malate dehydrogenase, putative (PBANKA_1117700), Plasmodium berghei

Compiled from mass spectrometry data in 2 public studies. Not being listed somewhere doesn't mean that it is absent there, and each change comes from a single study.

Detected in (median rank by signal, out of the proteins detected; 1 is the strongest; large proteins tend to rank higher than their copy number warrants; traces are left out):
- zygotes | no. 88 of 1200 (1 study)
- salivary gland (Anopheles gambiae with Plasmodium berghei) | no. 1100 of 3000 (1 study)

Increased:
- salivary glands of adult female Anopheles gambiae mosquitoes | Plasmodium berghei infection vs uninfected | quantified only in P. berghei infected (n=3)